## AHL 3',5'-bisphosphate nucleotidase AHL, Arabidopsis thaliana [Q38945]

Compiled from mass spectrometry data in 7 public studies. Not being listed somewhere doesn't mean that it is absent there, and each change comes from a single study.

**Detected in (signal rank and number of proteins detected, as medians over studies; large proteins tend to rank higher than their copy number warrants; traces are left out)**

• seedling: #2900 of 6200 (2 studies, 2700 to 3100)
• seed: #3600 of 7800 (1 study)
• whole plant: #4700 of 10000 (1 study)

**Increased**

• snap33-1 mutant vs wild type [12-day-old Arabidopsis thaliana seedlings]: 1.6× (n=3)
• nitrogen starvation vs control with nitrogen, in atg7 knockout [Arabidopsis thaliana plants]: quantified only in atg7 N starvation (n=4)

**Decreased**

• imbibed (48 h) vs freshly harvested seeds, polysomal fraction [seeds of Arabidopsis thaliana accession Col-0]: 5× (n=3)
• carbon starvation vs control with carbon, in atg5 knockout [Arabidopsis thaliana plants]: 3.1× (n=4)